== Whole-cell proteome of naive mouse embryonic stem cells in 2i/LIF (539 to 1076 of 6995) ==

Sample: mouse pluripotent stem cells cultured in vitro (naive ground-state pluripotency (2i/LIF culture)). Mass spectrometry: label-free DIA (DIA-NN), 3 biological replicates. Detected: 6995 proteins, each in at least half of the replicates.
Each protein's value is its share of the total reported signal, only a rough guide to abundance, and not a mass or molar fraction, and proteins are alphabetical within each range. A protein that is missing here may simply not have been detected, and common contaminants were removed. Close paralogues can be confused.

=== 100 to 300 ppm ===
- Abcf1
- Abcf2
- Acaa1a
- Acat2
- Acin1
- Acot9
- Acp1
- Acp6
- Actl6a
- Actn1
- Actr2
- Adi1
- Adsl
- Aimp1
- Ak1
- Akr1a1
- Aldh18a1
- Aldh9a1
- Aldoc
- Anp32e
- Anxa11
- Anxa6
- Anxa7
- Ap2b1
- Ap2s1
- Arcn1
- Arpc3
- Arpc4
- Arpc5
- Ash2l
- Atp1b1
- Atp2a2
- Atp5f1c
- Atp5f1e
- Atp5mf
- Atp5mj
- Atp6v1a
- Atp6v1b2
- Atp6v1e1
- Atp6v1f
- Atpif1
- Atxn10
- Atxn2l
- Banf1
- Baz1b
- Bccip
- Bola2
- Bop1
- Bpnt1
- Brd4
- Brix1
- Bsg
- Btf3l4
- Bub3
- Bysl
- Bzw2
- Cad
- Cap1
- Capza1
- Capza2
- Capzb
- Cat
- Cbr1
- Ccdc25
- Cd63
- Cd9
- Cdc42
- Cdc5l
- Cdk1
- Cdk12
- Cdv3
- Celf1
- Cep55
- Cfdp1
- Chchd10
- Chchd2
- Cherp
- Chmp5
- Cisd1
- Clic4
- Clpp
- Clta
- Cmpk1
- Coa3
- Copa
- Copb1
- Copb2
- Copg1
- Cops2
- Cops4
- Copz1
- Coro1b
- Coro1c
- Cox17
- Cox7a2
- Cpsf6
- Crip1
- Crkl
- Csde1
- Csnk2a1
- Csnk2b
- Cstf3
- Cth
- Ctnnb1
- Ctnnbl1
- Ctnnd1
- Ctps1
- Ctsd
- Cttn
- Cul1
- Cul4b
- Cyc1
- Dars1
- Dazap1
- Dcps
- Dctn2
- Ddost
- Ddt
- Ddx18
- Ddx19a
- Ddx23
- Ddx27
- Ddx42
- Ddx46
- Ddx6
- Dhfr
- Dkc1
- Dld
- Dlst
- Dnaja1
- Dnaja2
- Dnajc7
- Dnm2
- Dnmt1
- Dnttip2
- Dph1
- Dpp3
- Dpy30
- Drap1
- Drg1
- Dtymk
- Dut
- Dync1h1
- Ebna1bp2
- Echs1
- Eci1
- Edc4
- Eef1a2
- Eftud2
- Eif1ax
- Eif3d
- Eif3e
- Eif3f
- Eif3g
- Eif3h
- Eif3l
- Eif3m
- Eif4b
- Eif4e
- Eif4g2
- Eif5
- Elp1
- Enah
- Eno2
- Enoph1
- Eny2
- Ephx2
- Erp29
- Esrrb
- Exosc8
- Fabp3
- Fam136a
- Fam25a
- Fam50a
- Farsa
- Fasn
- Fdps
- Fen1
- Fkbp2
- Fkbp9
- Flnb
- Fubp1
- Fubp3
- Ganab
- Gar1
- Gatad2a
- Gcc1
- Gcsh
- Gga2
- Gldc
- Glod4
- Glud1
- Glyr1
- Gmps
- Gnb1
- Gnl3
- Gnpda1
- Grhpr
- Grpel1
- Gss
- Gstm1
- Gstp1
- Gtf2i
- Gtpbp4
- Hadh
- Hadha
- Hars1
- Hells
- Hk1
- Hk2
- Hmgcs1
- Hnrnpr
- Hsd17b10
- Hspa14
- Hsph1
- Hyou1
- Hypk
- Idh3a
- Idh3b
- Idh3g
- Igf2bp3
- Ik
- Immt
- Impa1
- Impact
- Ints3
- Iqgap1
- Irak4
- Itgb1
- Itpa
- Jpt2
- Jup
- Kif5b
- Krr1
- Lamp2
- Larp1
- Lasp1
- Lgals3
- Lima1
- Lin7c
- Lman1
- Lman2
- Lonp1
- Lrpap1
- Lrpprc
- Lrrc40
- Lrrc47
- Lsm4
- Lsm6
- Lsm8
- Lta4h
- Luc7l
- Macf1
- Mak16
- Map1lc3b
- Map4
- Mapk1
- Mapre1
- Marcksl1
- Mars1
- Mat2b
- Matr3
- Mcam
- Mesd
- Mix23
- Mocs3
- Mov10
- Mrpl12
- Msn
- Mtap
- Mtdh
- Mthfd1l
- Mtpn
- Mtrex
- Mvd
- Myh9
- Naa15
- Naa20
- Nacc1
- Nampt
- Nans
- Nap1l4
- Nat10
- Ndufa4
- Ndufab1
- Ndufb7
- Ndufc2
- Ndufs4
- Ndufv1
- Nedd4
- Nfatc2ip
- Nfu1
- Nfyb
- Nfyc
- Nip7
- Nipsnap1
- Nob1
- Nolc1
- Nop2
- Npc2
- Npepps
- Npm3
- Nqo1
- Nsf
- Nsfl1c
- Nsun2
- Nudcd2
- Nudt21
- Nudt5
- Nup155
- Nup50
- Nup62
- Nup93
- Oga
- Opa1
- Osgep
- Ostf1
- Otub1
- Oxsr1
- Pabpc4
- Pabpn1
- Pafah1b1
- Pafah1b3
- Pak1ip1
- Pak2
- Pbdc1
- Pdcd11
- Pdcd5
- Pdcd6ip
- Pdha1
- Pes1
- Pfdn5
- Pfkl
- Pfkp
- Pgrmc1
- Pin1
- Pitpnb
- Plaa
- Plin3
- Pnp
- Poldip3
- Polr1d
- Polr2a
- Polr2e
- Polr2k
- Polr2l
- Ppcs
- Ppie
- Ppif
- Ppil1
- Ppm1b
- Ppm1g
- Ppp1ca
- Ppp1cc
- Ppp2ca
- Ppt1
- Pqbp1
- Prdx3
- Prdx6
- Prep
- Prkcsh
- Prmt1
- Prpf3
- Prpf4
- Prpf40a
- Prpf6
- Prpf8
- Prps2
- Psap
- Psma2
- Psma3
- Psmb2
- Psmb3
- Psmb5
- Psmc1
- Psmd1
- Psmd12
- Psmd14
- Psmd2
- Psmd3
- Psme1
- Psme3
- Psph
- Pycard
- Pycr2
- Pym1
- Qki
- Rab10
- Rab11b
- Rab18
- Rad23a
- Rad23b
- Rae1
- Rala
- Raly
- Ranbp2
- Ranbp3
- Rangap1
- Rbm14
- Rbm17
- Rbm25
- Rbm3
- Rbmxl2
- Rbpms
- Rcc1
- Rdx
- Rfc2
- Rfc3
- Rfc4
- Rif1
- Rnh1
- Rnmt
- Rnps1
- Rpa1
- Rpa2
- Rpa3
- Rpf2
- Rps6ka1
- Rrm1
- Rrp1
- Rrp1b
- Rrp9
- Rrs1
- Rsl24d1
- Rsu1
- Rtcb
- Rtn4
- Sar1a
- Sarnp
- Scaper
- Septin1
- Septin2
- Septin9
- Sf1
- Sf3a1
- Sf3a3
- Sf3b1
- Sf3b4
- Sf3b5
- Sf3b6
- Sgta
- Sh3gl1
- Slc25a13
- Slc25a3
- Slc2a3
- Smarca5
- Smarcc1
- Smc1a
- Smc3
- Smc4
- Smu1
- Snrnp200
- Snrnp40
- Snrnp70
- Snrpa
- Snrpa1
- Snrpf
- Snrpg
- Snw1
- Snx3
- Snx5
- Son
- Spr
- Sptbn1
- Srrm2
- Srrt
- Srsf11
- Srsf2
- Srsf9
- Ssr1
- Strap
- Sucla2
- Suclg1
- Tars1
- Tcerg1
- Tdh
- Thrap3
- Thumpd1
- Timm8a1
- Tln1
- Tmsb4x
- Tnpo2
- Tomm34
- Tomm70
- Top1
- Tpd52
- Tpr
- Trap1
- Trim43b/Trim43a
- Trmt112
- Tsr1
- Tubb3
- Tubb6
- Tufm
- Twf1
- Txndc12
- U2af1
- Ube2c
- Ube2k
- Ube2m
- Ubfd1
- Ubxn1
- Uchl1
- Uchl3
- Uhrf1
- Umps
- Upf1
- Uqcrc1
- Uqcrc2
- Uqcrq
- Usp10
- Usp14
- Usp48
- Usp7
- Usp9x
- Utf1
- Utp14a
- Vars1
- Vps26a
- Vps29
- Vps36
- Vps4b
- Vrk1
- Wars1
- Wbp2
- Wdr1
- Wdr12
- Wdr3
- Wdr43
- Wdr5
- Wdr82
- Xpo1
- Xrcc5
- Xrcc6
- Xrn2
- Ythdf3
- Zcchc8
- Znf207